== Staphylococcus aureus proteins enriched by nitroimidazole probe ABP2 at 5 µM versus DMSO ==

Staphylococcus aureus cells were incubated alive with 5 µM of ABP2, a clickable probe version of an indolin-2-one nitroimidazole antibacterial. Probe-bound proteins were linked to biotin after lysis, captured on avidin beads and compared with captures from DMSO-treated cells. Nitroimidazoles need reduction of their nitro group inside the cell before they react with biomolecules.

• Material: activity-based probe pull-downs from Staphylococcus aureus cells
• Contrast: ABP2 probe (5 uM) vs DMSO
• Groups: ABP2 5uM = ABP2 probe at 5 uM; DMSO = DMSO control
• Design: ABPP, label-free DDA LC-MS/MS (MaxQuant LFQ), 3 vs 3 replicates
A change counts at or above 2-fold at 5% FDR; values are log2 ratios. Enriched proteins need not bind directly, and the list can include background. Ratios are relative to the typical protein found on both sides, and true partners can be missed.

Of 920 proteins tested, 37 were enriched.

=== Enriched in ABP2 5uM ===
• SAOUHSC_02778, Uncharacterized oxidoreductase SAOUHSC_02778 [Q2FVD5]: +7.3, q=5e-07
• sbi, Immunoglobulin-binding protein Sbi [Q2FVK5]: +4.0, q=7e-06
• hly, Alpha-hemolysin [Q2G1X0]: +2.9, q=3e-06
• SAOUHSC_02912, 3-dmu-9_3-mt domain-containing protein [Q2FV27]: +2.5, q=3e-06
• sdrD, Serine-aspartate repeat-containing protein D [Q2G0L4]: +2.1, q=9e-05
• isaA, Probable transglycosylase IsaA [Q2FV52]: +2.1, q=2e-05
• SAOUHSC_00562, Phosphomethylpyrimidine kinase [Q2G0J8]: +1.8, q=2e-06
• cntA, Metal-staphylopine-binding protein CntA [Q2FVE7]: +1.7, q=0.0003
• tpx, Thiol peroxidase [Q2FXL3]: +1.7, q=1e-05
• SAOUHSC_02554, Fe/B12 periplasmic-binding domain-containing protein [Q2FVW9]: +1.7, q=1e-05
• rplW, Large ribosomal subunit protein uL23 [Q2FW08]: +1.7, q=3e-05
• SAOUHSC_00835, Arsenate reductase [Q2FZZ9]: +1.6, q=1e-05
• srrB, Sensor protein SrrB [Q2FY80]: +1.4, q=8e-05
• SAOUHSC_00834, Thioredoxin, putative [Q2G000]: +1.4, q=0.006
• atpF, ATP synthase subunit b [Q2G2F8]: +1.4, q=0.001
• tig, Trigger factor [Q2FXQ6]: +1.4, q=2e-05
• SAOUHSC_01610, Bacilliredoxin SAOUHSC_01610 [Q2FY55]: +1.3, q=0.0003
• hpf, Ribosome hibernation promotion factor [Q2G055]: +1.3, q=9e-05
• azoR, FMN-dependent NADH:quinone oxidoreductase [Q2G1F2]: +1.2, q=0.001
• plsX, Phosphate acyltransferase [Q2FZ55]: +1.2, q=2e-05
• ftsY, Signal recognition particle receptor FtsY [Q2FZ48]: +1.2, q=9e-05
• SAOUHSC_01810, Malate dehydrogenase (oxaloacetate-decarboxylating) [Q2FXM5]: +1.2, q=0.0002
• prsA, Foldase protein PrsA [Q2G2S6]: +1.2, q=0.005
• SAOUHSC_02727, Peptidase_C39_2 domain-containing protein [Q2FVI3]: +1.2, q=0.0003
• rplL, Large ribosomal subunit protein bL12 [P48860]: +1.1, q=0.0002
• groEL, Chaperonin GroEL [Q2FWN4]: +1.1, q=6e-05
• glmM, Phosphoglucosamine mutase [P0C0V7]: +1.1, q=0.003
• asp23, Alkaline shock protein 23 [Q2FW66]: +1.1, q=0.0006
• SAOUHSC_00873, NifU domain-containing protein [Q2FZW2]: +1.1, q=0.0007
• SAOUHSC_02146, Peptidase C45 hydrolase domain-containing protein [Q2FWX5]: +1.1, q=0.004
• nusG, Transcription termination/antitermination protein NusG [Q2G0P2]: +1.0, q=0.002
• SAOUHSC_01321, Threonine synthase [Q2FYV3]: +1.0, q=0.0004
• ribH, 6,7-dimethyl-8-ribityllumazine synthase [Q2FXG2]: +1.0, q=0.0005
• SAOUHSC_02979, N-acetylmuramoyl-L-alanine amidase domain-containing protein SAOUHSC_02979 [Q2G222]: +1.0, q=0.0003

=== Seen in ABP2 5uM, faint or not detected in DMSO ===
• fdhD, Sulfur carrier protein FdhD [Q2FVX3]: 3/3 replicates
• SAOUHSC_00538, Haloacid dehalogenase-like hydrolase, putative [Q2G0M2]: 3/3 replicates
• SAOUHSC_02568, bPH_3 domain-containing protein [Q2G270]: 3/3 replicates

The oxidoreductase SAOUHSC_02778 dominates at about 150-fold, followed by Sbi, alpha-hemolysin and the methyltransferase-domain protein SAOUHSC_02912. At this dose the list broadens to include chaperones (trigger factor, GroEL, PrsA) and ribosomal proteins. Such abundant proteins may reflect more general labelling rather than selective targets.